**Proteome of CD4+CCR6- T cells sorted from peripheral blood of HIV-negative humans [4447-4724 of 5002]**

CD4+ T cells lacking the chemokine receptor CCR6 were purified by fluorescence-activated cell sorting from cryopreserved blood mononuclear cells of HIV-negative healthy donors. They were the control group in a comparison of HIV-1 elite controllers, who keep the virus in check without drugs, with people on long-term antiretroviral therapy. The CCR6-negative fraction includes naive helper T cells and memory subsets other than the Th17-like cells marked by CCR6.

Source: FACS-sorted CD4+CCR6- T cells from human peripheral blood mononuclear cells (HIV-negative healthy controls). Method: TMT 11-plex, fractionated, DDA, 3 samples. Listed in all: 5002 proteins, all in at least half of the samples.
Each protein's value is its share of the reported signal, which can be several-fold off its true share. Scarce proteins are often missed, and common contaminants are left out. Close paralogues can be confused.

| rank | gene name | description | share (ppm) | seen in |
| --- | --- | --- | --- | --- |
| 4447 | TBC1D32 | Protein broad-minded | 5.4 | 2/3 |
| 4448 | PGAM4 | Probable phosphoglycerate mutase 4 | 5.4 | 3/3 |
| 4449 | KLF12 | Krueppel-like factor 12 | 5.4 | 3/3 |
| 4450 | RBM45 | RNA-binding protein 45 | 5.4 | 3/3 |
| 4451 | ZBTB11 | Zinc finger and BTB domain-containing protein 11 | 5.4 | 3/3 |
| 4452 | C1orf52 | UPF0690 protein C1orf52 | 5.4 | 3/3 |
| 4453 | GFM2 | Ribosome-releasing factor 2, mitochondrial | 5.4 | 3/3 |
| 4454 | KLF2 | Krueppel-like factor 2 | 5.4 | 3/3 |
| 4455 | CLEC16A | Protein CLEC16A | 5.4 | 2/3 |
| 4456 | DDX51 | ATP-dependent RNA helicase DDX51 | 5.4 | 2/3 |
| 4457 | AGMAT | Guanidino acid hydrolase, mitochondrial | 5.4 | 2/3 |
| 4458 | NCF2 | Neutrophil cytosol factor 2 | 5.4 | 3/3 |
| 4459 | SLC25A19 | Mitochondrial thiamine pyrophosphate carrier | 5.4 | 3/3 |
| 4460 | GGACT | Gamma-glutamylaminecyclotransferase | 5.4 | 3/3 |
| 4461 | CEP128 | Centrosomal protein of 128 kDa | 5.3 | 2/3 |
| 4462 | RALGAPA2 | Ral GTPase-activating protein subunit alpha-2 | 5.3 | 3/3 |
| 4463 | MBLAC2 | Acyl-coenzyme A thioesterase MBLAC2 | 5.3 | 3/3 |
| 4464 | NKIRAS2 | NF-kappa-B inhibitor-interacting Ras-like protein 2 | 5.3 | 2/3 |
| 4465 | AP4S1 | AP-4 complex subunit sigma-1 | 5.3 | 3/3 |
| 4466 | COQ3 | Ubiquinone biosynthesis O-methyltransferase, mitochondrial | 5.3 | 2/3 |
| 4467 | BRAP | BRCA1-associated protein | 5.3 | 3/3 |
| 4468 | ARHGAP35 | Rho GTPase-activating protein 35 | 5.3 | 2/3 |
| 4469 | STARD10 | START domain-containing protein 10 | 5.3 | 2/3 |
| 4470 | POLR1G | DNA-directed RNA polymerase I subunit RPA34 | 5.3 | 3/3 |
| 4471 | TBCE | Tubulin-specific chaperone E | 5.3 | 2/3 |
| 4472 | MRPL55 | Large ribosomal subunit protein mL55 | 5.3 | 3/3 |
| 4473 | SMG8 | Nonsense-mediated mRNA decay factor SMG8 | 5.3 | 2/3 |
| 4474 | WDR55 | WD repeat-containing protein 55 | 5.3 | 2/3 |
| 4475 | FOXP3 | Forkhead box protein P3 | 5.3 | 2/3 |
| 4476 | HCK | Tyrosine-protein kinase HCK | 5.3 | 2/3 |
| 4477 | RAB3D | Ras-related protein Rab-3D | 5.3 | 2/3 |
| 4478 | B4GALT1 | Beta-1,4-galactosyltransferase 1 | 5.3 | 3/3 |
| 4479 | MRPS24 | Small ribosomal subunit protein uS3m | 5.2 | 3/3 |
| 4480 | CHL1 | Neural cell adhesion molecule L1-like protein | 5.2 | 3/3 |
| 4481 | MPDU1 | Mannose-P-dolichol utilization defect 1 protein | 5.2 | 2/3 |
| 4482 | CASC3 | Protein CASC3 | 5.2 | 3/3 |
| 4483 | DPYS | Dihydropyrimidinase | 5.2 | 2/3 |
| 4484 | ZC3H6 | Zinc finger CCCH domain-containing protein 6 | 5.2 | 2/3 |
| 4485 | RBM7 | RNA-binding protein 7 | 5.2 | 2/3 |
| 4486 | TIGAR | Fructose-2,6-bisphosphatase TIGAR | 5.2 | 2/3 |
| 4487 | DDX10 | Probable ATP-dependent RNA helicase DDX10 | 5.2 | 3/3 |
| 4488 | DDX31 | ATP-dependent DNA helicase DDX31 | 5.1 | 3/3 |
| 4489 | ATP6V1D | V-type proton ATPase subunit D | 5.1 | 3/3 |
| 4490 | AK1 | Adenylate kinase isoenzyme 1 | 5.1 | 3/3 |
| 4491 | DENND4B | DENN domain-containing protein 4B | 5.1 | 2/3 |
| 4492 | NOTCH3 | Neurogenic locus notch homolog protein 3 | 5.1 | 3/3 |
| 4493 | ALOX5 | Polyunsaturated fatty acid 5-lipoxygenase | 5.1 | 3/3 |
| 4494 | HCFC2 | Host cell factor 2 | 5.1 | 3/3 |
| 4495 | KIF21B | Kinesin-like protein KIF21B | 5.1 | 3/3 |
| 4496 | MIEF1 | Mitochondrial dynamics protein MIEF1 | 5.1 | 3/3 |
| 4497 | C19orf25 | UPF0449 protein C19orf25 | 5.1 | 3/3 |
| 4498 | AAR2 | Protein AAR2 homolog | 5.1 | 3/3 |
| 4499 | ASCC2 | Activating signal cointegrator 1 complex subunit 2 | 5 | 3/3 |
| 4500 | TRIM5 | Tripartite motif-containing protein 5 | 5 | 2/3 |
| 4501 | RDH13 | Retinol dehydrogenase 13 | 5 | 3/3 |
| 4502 | FAM76B | Protein FAM76B | 5 | 2/3 |
| 4503 | MITD1 | MIT domain-containing protein 1 | 5 | 2/3 |
| 4504 | VPS41 | Vacuolar protein sorting-associated protein 41 homolog | 5 | 3/3 |
| 4505 | FNDC3A | Fibronectin type-III domain-containing protein 3A | 5 | 2/3 |
| 4506 | HSF1 | Heat shock factor protein 1 | 5 | 2/3 |
| 4507 | COL5A2 | Collagen alpha-2(V) chain | 5 | 2/3 |
| 4508 | RPAP1 | RNA polymerase II-associated protein 1 | 5 | 2/3 |
| 4509 | OGFOD1 | Prolyl 3-hydroxylase OGFOD1 | 5 | 2/3 |
| 4510 | CNMD | Leukocyte cell-derived chemotaxin 1 | 5 | 3/3 |
| 4511 | HINT3 | Adenosine 5'-monophosphoramidase HINT3 | 5 | 2/3 |
| 4512 | TRIP11 | Thyroid receptor-interacting protein 11 | 5 | 2/3 |
| 4513 | DLG1 | Disks large homolog 1 | 5 | 2/3 |
| 4514 | ARB2A | Cotranscriptional regulator ARB2A | 5 | 3/3 |
| 4515 | BST2 | Bone marrow stromal antigen 2 | 5 | 2/3 |
| 4516 | UTP3 | Something about silencing protein 10 | 4.9 | 2/3 |
| 4517 | IQSEC1 | IQ motif and SEC7 domain-containing protein 1 | 4.9 | 2/3 |
| 4518 | GTF3C1 | General transcription factor 3C polypeptide 1 | 4.9 | 3/3 |
| 4519 | IL2RG | Cytokine receptor common subunit gamma | 4.9 | 2/3 |
| 4520 | ZNF318 | Zinc finger protein 318 | 4.9 | 2/3 |
| 4521 | TBL1X | F-box-like/WD repeat-containing protein TBL1X | 4.9 | 3/3 |
| 4522 | COG4 | Conserved oligomeric Golgi complex subunit 4 | 4.9 | 2/3 |
| 4523 | SERPINC1 | Antithrombin-III | 4.9 | 2/3 |
| 4524 | SYTL2 | Synaptotagmin-like protein 2 | 4.9 | 2/3 |
| 4525 | DHCR7 | 7-dehydrocholesterol reductase | 4.9 | 3/3 |
| 4526 | FPGT | Fucose-1-phosphate guanylyltransferase | 4.9 | 3/3 |
| 4527 | ATP6AP1 | V-type proton ATPase subunit S1 | 4.9 | 3/3 |
| 4528 | MRPL40 | Large ribosomal subunit protein mL40 | 4.9 | 3/3 |
| 4529 | MARCHF5 | E3 ubiquitin-protein ligase MARCHF5 | 4.8 | 2/3 |
| 4530 | FHL3 | Four and a half LIM domains protein 3 | 4.8 | 2/3 |
| 4531 | CCDC68 | Coiled-coil domain-containing protein 68 | 4.8 | 3/3 |
| 4532 | MTR | Methionine synthase | 4.8 | 3/3 |
| 4533 | EIF4ENIF1 | Eukaryotic translation initiation factor 4E transporter | 4.8 | 3/3 |
| 4534 | SLC16A3 | Monocarboxylate transporter 4 | 4.8 | 2/3 |
| 4535 | SNX15 | Sorting nexin-15 | 4.8 | 2/3 |
| 4536 | RBM4B | RNA-binding protein 4B | 4.8 | 3/3 |
| 4537 | INTS14 | Integrator complex subunit 14 | 4.8 | 3/3 |
| 4538 | COL23A1 | Collagen alpha-1(XXIII) chain | 4.8 | 2/3 |
| 4539 | NAA35 | N-alpha-acetyltransferase 35, NatC auxiliary subunit | 4.7 | 2/3 |
| 4540 | PHKB | Phosphorylase b kinase regulatory subunit beta | 4.7 | 2/3 |
| 4541 | SRFBP1 | Serum response factor-binding protein 1 | 4.7 | 3/3 |
| 4542 | MAST3 | Microtubule-associated serine/threonine-protein kinase 3 | 4.7 | 3/3 |
| 4543 | NTMT1 | N-terminal Xaa-Pro-Lys N-methyltransferase 1 | 4.7 | 3/3 |
| 4544 | MON2 | Protein MON2 homolog | 4.7 | 2/3 |
| 4545 | PTPRS | Receptor-type tyrosine-protein phosphatase S | 4.7 | 3/3 |
| 4546 | PIK3CB | Phosphatidylinositol 4,5-bisphosphate 3-kinase catalytic subunit beta isoform | 4.7 | 2/3 |
| 4547 | PAXIP1 | PAX-interacting protein 1 | 4.7 | 2/3 |
| 4548 | LIG1 | DNA ligase 1 | 4.7 | 2/3 |
| 4549 | ENPP1 | Ectonucleotide pyrophosphatase/phosphodiesterase family member 1 | 4.7 | 2/3 |
| 4550 | KCMF1 | E3 ubiquitin-protein ligase KCMF1 | 4.6 | 2/3 |
| 4551 | GSDMA | Gasdermin-A | 4.6 | 2/3 |
| 4552 | TAF12 | Transcription initiation factor TFIID subunit 12 | 4.6 | 3/3 |
| 4553 | COG8 | Conserved oligomeric Golgi complex subunit 8 | 4.6 | 2/3 |
| 4554 | MED22 | Mediator of RNA polymerase II transcription subunit 22 | 4.6 | 3/3 |
| 4555 | STARD7 | StAR-related lipid transfer protein 7, mitochondrial | 4.6 | 3/3 |
| 4556 | GTF2H3 | General transcription factor IIH subunit 3 | 4.6 | 3/3 |
| 4557 | NUBP2 | Cytosolic Fe-S cluster assembly factor NUBP2 | 4.6 | 3/3 |
| 4558 | ERCC2 | General transcription and DNA repair factor IIH helicase subunit XPD | 4.6 | 3/3 |
| 4559 | ALOX12 | Polyunsaturated fatty acid lipoxygenase ALOX12 | 4.6 | 2/3 |
| 4560 | PHKG2 | Phosphorylase b kinase gamma catalytic chain, liver/testis isoform | 4.5 | 2/3 |
| 4561 | DAZAP2 | DAZ-associated protein 2 | 4.5 | 3/3 |
| 4562 | AZU1 | Azurocidin | 4.5 | 2/3 |
| 4563 | NGLY1 | Peptide-N(4)-(N-acetyl-beta-glucosaminyl)asparagine amidase | 4.5 | 3/3 |
| 4564 | HSPA2 | Heat shock-related 70 kDa protein 2 | 4.5 | 2/3 |
| 4565 | PIK3CA | Phosphatidylinositol 4,5-bisphosphate 3-kinase catalytic subunit alpha isoform | 4.5 | 2/3 |
| 4566 | AP5Z1 | AP-5 complex subunit zeta-1 | 4.5 | 2/3 |
| 4567 | TRIM33 | E3 ubiquitin-protein ligase TRIM33 | 4.5 | 3/3 |
| 4568 | LUZP1 | Leucine zipper protein 1 | 4.5 | 2/3 |
| 4569 | ANKMY2 | Ankyrin repeat and MYND domain-containing protein 2 | 4.5 | 3/3 |
| 4570 | GGA1 | ADP-ribosylation factor-binding protein GGA1 | 4.5 | 2/3 |
| 4571 | POLR3A | DNA-directed RNA polymerase III subunit RPC1 | 4.5 | 3/3 |
| 4572 | TAPT1 | Transmembrane anterior posterior transformation protein 1 homolog | 4.5 | 2/3 |
| 4573 | CLP1 | Polyribonucleotide 5'-hydroxyl-kinase Clp1 | 4.4 | 2/3 |
| 4574 | NKRF | NF-kappa-B-repressing factor | 4.4 | 2/3 |
| 4575 | MAPK8 | Mitogen-activated protein kinase 8 | 4.4 | 2/3 |
| 4576 | DFFB | DNA fragmentation factor subunit beta | 4.4 | 3/3 |
| 4577 | TLE5 | TLE family member 5 | 4.4 | 3/3 |
| 4578 | TK2 | Thymidine kinase 2, mitochondrial | 4.4 | 2/3 |
| 4579 | FDX2 | Ferredoxin-2, mitochondrial | 4.4 | 2/3 |
| 4580 | GLMN | Glomulin | 4.4 | 2/3 |
| 4581 | CRTC3 | CREB-regulated transcription coactivator 3 | 4.4 | 3/3 |
| 4582 | SH2D2A | SH2 domain-containing protein 2A | 4.4 | 2/3 |
| 4583 | LENG8 | Leukocyte receptor cluster member 8 | 4.4 | 3/3 |
| 4584 | ZNF346 | Zinc finger protein 346 | 4.4 | 2/3 |
| 4585 | FYCO1 | FYVE and coiled-coil domain-containing protein 1 | 4.3 | 2/3 |
| 4586 | MNT | Max-binding protein MNT | 4.3 | 2/3 |
| 4587 | SRGAP2 | SLIT-ROBO Rho GTPase-activating protein 2 | 4.3 | 2/3 |
| 4588 | HP | Haptoglobin | 4.3 | 2/3 |
| 4589 | NUBPL | Iron-sulfur cluster transfer protein NUBPL | 4.3 | 2/3 |
| 4590 | CRELD1 | Protein disulfide isomerase CRELD1 | 4.3 | 2/3 |
| 4591 | CHRAC1 | Chromatin accessibility complex protein 1 | 4.3 | 2/3 |
| 4592 | JAGN1 | Protein jagunal homolog 1 | 4.3 | 3/3 |
| 4593 | DNAJB6 | DnaJ homolog subfamily B member 6 | 4.3 | 3/3 |
| 4594 | LYSMD3 | LysM and putative peptidoglycan-binding domain-containing protein 3 | 4.3 | 2/3 |
| 4595 | COMMD9 | COMM domain-containing protein 9 | 4.3 | 3/3 |
| 4596 | NOTCH2 | Neurogenic locus notch homolog protein 2 | 4.2 | 2/3 |
| 4597 | TADA3 | Transcriptional adapter 3 | 4.2 | 3/3 |
| 4598 | ADGRG1 | Adhesion G-protein coupled receptor G1 | 4.2 | 2/3 |
| 4599 | TTC19 | Tetratricopeptide repeat protein 19, mitochondrial | 4.2 | 2/3 |
| 4600 | RAB4A | Ras-related protein Rab-4A | 4.2 | 2/3 |
| 4601 | EXOC6 | Exocyst complex component 6 | 4.2 | 2/3 |
| 4602 | YPEL5 | Protein yippee-like 5 | 4.2 | 2/3 |
| 4603 | POP7 | Ribonuclease P protein subunit p20 | 4.2 | 2/3 |
| 4604 | RARS2 | Probable arginine--tRNA ligase, mitochondrial | 4.2 | 2/3 |
| 4605 | UBAP1 | Ubiquitin-associated protein 1 | 4.2 | 2/3 |
| 4606 | PPL | Periplakin | 4.2 | 3/3 |
| 4607 | HCCS | Holocytochrome c-type synthase | 4.2 | 2/3 |
| 4608 | MTFP1 | Mitochondrial fission process protein 1 | 4.1 | 3/3 |
| 4609 | POT1 | Protection of telomeres protein 1 | 4.1 | 2/3 |
| 4610 | UAP1 | UDP-N-acetylhexosamine pyrophosphorylase | 4.1 | 3/3 |
| 4611 | CIC | Protein capicua homolog | 4.1 | 3/3 |
| 4612 | HGFAC | Hepatocyte growth factor activator serine protease | 4.1 | 3/3 |
| 4613 | PFKFB3 | 6-phosphofructo-2-kinase/fructose-2,6-bisphosphatase 3 | 4.1 | 2/3 |
| 4614 | EMC4 | ER membrane protein complex subunit 4 | 4.1 | 3/3 |
| 4615 | NUDT9 | ADP-ribose pyrophosphatase, mitochondrial | 4.1 | 2/3 |
| 4616 | UBN1 | Ubinuclein-1 | 4.1 | 3/3 |
| 4617 | YIPF3 | Protein YIPF3 | 4.1 | 2/3 |
| 4618 | MTMR3 | Phosphatidylinositol-3,5-bisphosphate 3-phosphatase MTMR3 | 4.1 | 2/3 |
| 4619 | P4HA1 | Prolyl 4-hydroxylase subunit alpha-1 | 4.1 | 2/3 |
| 4620 | SNX30 | Sorting nexin-30 | 4.1 | 3/3 |
| 4621 | TDRKH | Tudor and KH domain-containing protein | 4.1 | 3/3 |
| 4622 | KIN | DNA/RNA-binding protein KIN17 | 4.1 | 2/3 |
| 4623 | PTEN | Phosphatidylinositol 3,4,5-trisphosphate 3-phosphatase and dual-specificity protein phosphatase PTEN | 4.1 | 3/3 |
| 4624 | SLC4A7 | Sodium bicarbonate cotransporter 3 | 4.1 | 3/3 |
| 4625 | PMS2 | Mismatch repair endonuclease PMS2 | 4 | 3/3 |
| 4626 | P3H1 | Prolyl 3-hydroxylase 1 | 4 | 2/3 |
| 4627 | OXLD1 | Oxidoreductase-like domain-containing protein 1 | 4 | 3/3 |
| 4628 | LRSAM1 | E3 ubiquitin-protein ligase LRSAM1 | 4 | 3/3 |
| 4629 | CDK11B | Cyclin-dependent kinase 11B | 4 | 2/3 |
| 4630 | PEX16 | Peroxisomal membrane protein PEX16 | 4 | 3/3 |
| 4631 | RAF1 | RAF proto-oncogene serine/threonine-protein kinase | 4 | 3/3 |
| 4632 | XPO6 | Exportin-6 | 4 | 3/3 |
| 4633 | QSOX2 | Sulfhydryl oxidase 2 | 4 | 2/3 |
| 4634 | C8orf82 | UPF0598 protein C8orf82 | 4 | 2/3 |
| 4635 | WDR47 | WD repeat-containing protein 47 | 4 | 2/3 |
| 4636 | CEP290 | Centrosomal protein of 290 kDa | 4 | 3/3 |
| 4637 | UBE2L5 | Ubiquitin-conjugating enzyme E2 L5 | 4 | 3/3 |
| 4638 | SFXN2 | Sideroflexin-2 | 4 | 2/3 |
| 4639 | TAF2 | Transcription initiation factor TFIID subunit 2 | 4 | 2/3 |
| 4640 | STARD3 | StAR-related lipid transfer protein 3 | 4 | 2/3 |
| 4641 | ZCRB1 | Zinc finger CCHC-type and RNA-binding motif-containing protein 1 | 4 | 2/3 |
| 4642 | ABAT | 4-aminobutyrate aminotransferase, mitochondrial | 3.9 | 3/3 |
| 4643 | HTRA2 | Serine protease HTRA2, mitochondrial | 3.9 | 3/3 |
| 4644 | LAGE3 | EKC/KEOPS complex subunit LAGE3 | 3.9 | 3/3 |
| 4645 | TMCO1 | Calcium load-activated calcium channel | 3.9 | 2/3 |
| 4646 | D2HGDH | D-2-hydroxyglutarate dehydrogenase, mitochondrial | 3.9 | 2/3 |
| 4647 | NEIL2 | Endonuclease 8-like 2 | 3.9 | 3/3 |
| 4648 | NSL1 | Kinetochore-associated protein NSL1 homolog | 3.9 | 2/3 |
| 4649 | PYGO2 | Pygopus homolog 2 | 3.8 | 3/3 |
| 4650 | RASGRP1 | RAS guanyl-releasing protein 1 | 3.8 | 2/3 |
| 4651 | CENPB | Major centromere autoantigen B | 3.8 | 2/3 |
| 4652 | FASTKD5 | FAST kinase domain-containing protein 5, mitochondrial | 3.8 | 2/3 |
| 4653 | KPNA6 | Importin subunit alpha-7 | 3.8 | 2/3 |
| 4654 | TOR1B | Torsin-1B | 3.8 | 2/3 |
| 4655 | SYTL4 | Synaptotagmin-like protein 4 | 3.7 | 2/3 |
| 4656 | NRGN | Neurogranin | 3.7 | 3/3 |
| 4657 | CABIN1 | Calcineurin-binding protein cabin-1 | 3.7 | 3/3 |
| 4658 | HMGXB4 | HMG domain-containing protein 4 | 3.7 | 2/3 |
| 4659 | DYNLT1 | Dynein light chain Tctex-type 1 | 3.7 | 2/3 |
| 4660 | NOTCH1 | Neurogenic locus notch homolog protein 1 | 3.7 | 3/3 |
| 4661 | BLOC1S2 | Biogenesis of lysosome-related organelles complex 1 subunit 2 | 3.7 | 2/3 |
| 4662 | RPS6KB2 | Ribosomal protein S6 kinase beta-2 | 3.7 | 2/3 |
| 4663 | CD14 | Monocyte differentiation antigen CD14 | 3.7 | 2/3 |
| 4664 | SPON1 | Spondin-1 | 3.7 | 2/3 |
| 4665 | METTL1 | tRNA (guanine-N(7)-)-methyltransferase | 3.7 | 2/3 |
| 4666 | KLF3 | Krueppel-like factor 3 | 3.7 | 3/3 |
| 4667 | SNX4 | Sorting nexin-4 | 3.7 | 2/3 |
| 4668 | ARMC6 | Armadillo repeat-containing protein 6 | 3.7 | 2/3 |
| 4669 | ANKHD1 | Ankyrin repeat and KH domain-containing protein 1 | 3.6 | 3/3 |
| 4670 | CDK17 | Cyclin-dependent kinase 17 | 3.6 | 2/3 |
| 4671 | SARM1 | NAD(+) hydrolase SARM1 | 3.6 | 2/3 |
| 4672 | TAF9 | Transcription initiation factor TFIID subunit 9 | 3.6 | 2/3 |
| 4673 | SIKE1 | Suppressor of IKBKE 1 | 3.6 | 2/3 |
| 4674 | DCTN5 | Dynactin subunit 5 | 3.6 | 2/3 |
| 4675 | BRMS1L | Breast cancer metastasis-suppressor 1-like protein | 3.6 | 2/3 |
| 4676 | ABL1 | Tyrosine-protein kinase ABL1 | 3.6 | 3/3 |
| 4677 | FGFR1 | Fibroblast growth factor receptor 1 | 3.6 | 2/3 |
| 4678 | KLF13 | Krueppel-like factor 13 | 3.5 | 2/3 |
| 4679 | CEP170 | Centrosomal protein of 170 kDa | 3.5 | 2/3 |
| 4680 | NT5E | 5'-nucleotidase | 3.5 | 3/3 |
| 4681 | SLC30A5 | Proton-coupled zinc antiporter SLC30A5 | 3.5 | 2/3 |
| 4682 | IPO8 | Importin-8 | 3.5 | 2/3 |
| 4683 | ZKSCAN8 | Zinc finger protein with KRAB and SCAN domains 8 | 3.5 | 2/3 |
| 4684 | RASSF1 | Ras association domain-containing protein 1 | 3.5 | 2/3 |
| 4685 | SCRN1 | Secernin-1 | 3.5 | 2/3 |
| 4686 | YME1L1 | ATP-dependent zinc metalloprotease YME1L1 | 3.5 | 3/3 |
| 4687 | CHD1 | Chromodomain-helicase-DNA-binding protein 1 | 3.5 | 2/3 |
| 4688 | RETREG3 | Reticulophagy regulator 3 | 3.4 | 3/3 |
| 4689 | RRP36 | Ribosomal RNA processing protein 36 homolog | 3.4 | 3/3 |
| 4690 | PTPRF | Receptor-type tyrosine-protein phosphatase F | 3.4 | 2/3 |
| 4691 | SCFD2 | Sec1 family domain-containing protein 2 | 3.4 | 2/3 |
| 4692 | SYNJ2BP | Synaptojanin-2-binding protein | 3.4 | 3/3 |
| 4693 | USP22 | Ubiquitin carboxyl-terminal hydrolase 22 | 3.4 | 2/3 |
| 4694 | RAB11FIP5 | Rab11 family-interacting protein 5 | 3.4 | 2/3 |
| 4695 | MMGT1 | ER membrane protein complex subunit 5 | 3.4 | 3/3 |
| 4696 | MRPL20 | Large ribosomal subunit protein bL20m | 3.4 | 2/3 |
| 4697 | MICU2 | Calcium uptake protein 2, mitochondrial | 3.4 | 2/3 |
| 4698 | POC5 | Centrosomal protein POC5 | 3.4 | 2/3 |
| 4699 | NVL | Nuclear valosin-containing protein-like | 3.3 | 2/3 |
| 4700 | IDNK | Probable gluconokinase | 3.3 | 3/3 |
| 4701 | CIZ1 | Cip1-interacting zinc finger protein | 3.3 | 3/3 |
| 4702 | ZNF501 | Zinc finger protein 501 | 3.3 | 2/3 |
| 4703 | CDK12 | Cyclin-dependent kinase 12 | 3.3 | 2/3 |
| 4704 | NSMCE4A | Non-structural maintenance of chromosomes element 4 homolog A | 3.3 | 2/3 |
| 4705 | SPEN | Msx2-interacting protein | 3.3 | 3/3 |
| 4706 | ATF7IP | Activating transcription factor 7-interacting protein 1 | 3.3 | 3/3 |
| 4707 | BRD9 | Bromodomain-containing protein 9 | 3.3 | 3/3 |
| 4708 | C2orf49 | Ashwin | 3.3 | 2/3 |
| 4709 | CLIC4 | Chloride intracellular channel protein 4 | 3.3 | 2/3 |
| 4710 | ZNF652 | Zinc finger protein 652 | 3.3 | 3/3 |
| 4711 | PINX1 | PIN2/TERF1-interacting telomerase inhibitor 1 | 3.3 | 2/3 |
| 4712 | EGFR | Epidermal growth factor receptor | 3.3 | 3/3 |
| 4713 | DHX35 | Probable ATP-dependent RNA helicase DHX35 | 3.3 | 2/3 |
| 4714 | PRORP | Mitochondrial ribonuclease P catalytic subunit | 3.3 | 2/3 |
| 4715 | RNF170 | E3 ubiquitin-protein ligase RNF170 | 3.2 | 3/3 |
| 4716 | PLSCR3 | Phospholipid scramblase 3 | 3.2 | 3/3 |
| 4717 | TMEM201 | Transmembrane protein 201 | 3.2 | 2/3 |
| 4718 | VPS72 | Vacuolar protein sorting-associated protein 72 homolog | 3.2 | 2/3 |
| 4719 | NFIC | Nuclear factor 1 C-type | 3.2 | 2/3 |
| 4720 | HBG1 | Hemoglobin subunit gamma-1 | 3.2 | 2/3 |
| 4721 | NSA2 | Ribosome biogenesis protein NSA2 homolog | 3.2 | 2/3 |
| 4722 | GIPC1 | PDZ domain-containing protein GIPC1 | 3.2 | 2/3 |
| 4723 | PI4KB | Phosphatidylinositol 4-kinase beta | 3.2 | 2/3 |
| 4724 | EMSY | BRCA2-interacting transcriptional repressor EMSY | 3.2 | 2/3 |